**Palmitoyl ethanolamide**

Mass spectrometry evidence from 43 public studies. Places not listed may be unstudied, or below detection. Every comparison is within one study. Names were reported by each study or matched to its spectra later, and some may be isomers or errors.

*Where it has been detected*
• blood plasma (Homo sapiens): 11 studies
• cecal contents (Mus musculus): 4 studies
• blood serum (Mus musculus): 4 studies
• skeletal muscle (Bos taurus): 2 studies
• blood serum (Homo sapiens): 2 studies
• feces (Homo sapiens): 2 studies
• lung (Mus musculus): 2 studies
• colon contents (Mus musculus): 2 studies
• right ventricle (Rattus norvegicus): 2 studies
• edible part (Allium cepa): 1 study
• MDCK cells (Canis lupus familiaris): 1 study
• edible part (Glycine max): 1 study
• scalp (Homo sapiens): 1 study
• liver (Homo sapiens): 1 study
• fallopian tube epithelial cells (Homo sapiens): 1 study
• ovarian cancer cells (Homo sapiens): 1 study
• brain (Mus musculus): 1 study
• hindbrain (Mus musculus): 1 study
• cecal contents (Mus musculus with Clostridioides difficile): 1 study
• blood plasma (Mus musculus): 1 study
• blood plasma (Mus musculus with Plasmodium chabaudi): 1 study
• cecum (Mus musculus with Escherichia coli): 1 study
• cecum (Mus musculus): 1 study
• cecal contents (Mus musculus with Eggerthella lenta): 1 study
• large intestine contents (Mus musculus): 1 study
• large intestine contents (Mus musculus with Eggerthella lenta): 1 study
• small intestine contents (Mus musculus): 1 study
• small intestine contents (Mus musculus with Eggerthella lenta): 1 study
• cultured kidney cells (Mus musculus): 1 study
• heart (Mus musculus): 1 study
• colon mucosa (Mus musculus): 1 study
• stomach contents (Mus musculus): 1 study
• proximal small intestine contents (Mus musculus): 1 study
• mid small intestine contents (Mus musculus): 1 study
• distal small intestine contents (Mus musculus): 1 study
• gastrocnemius muscle (Mus musculus): 1 study
• edible part (Olea europaea): 1 study
• edible part (Phaseolus vulgaris): 1 study
• fruit (Phoenix dactylifera): 1 study
• hippocampus (Rattus norvegicus): 1 study
• blood plasma (Rattus norvegicus): 1 study
• feces (microbial community with Homo sapiens): 1 study

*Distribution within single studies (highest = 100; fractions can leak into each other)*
• Mus musculus: thalamus 100, pons 87, medulla 80, midbrain 74, down to hippocampus 36

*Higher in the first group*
• skeletonised bone after 219-872 days outdoors vs fresh bone before placement — anterior midshaft tibial cortical bone of human female body donors — 29-fold (n=4)
• 30 h after C. difficile challenge vs before challenge — cecal content of cefoperazone-treated adult C57BL/6 mice — 1.7-fold (n=7)

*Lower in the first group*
• amoxicillin vs vehicle — luminal contents of the colon of C57BL/6 mice — 1.8-fold (n=5)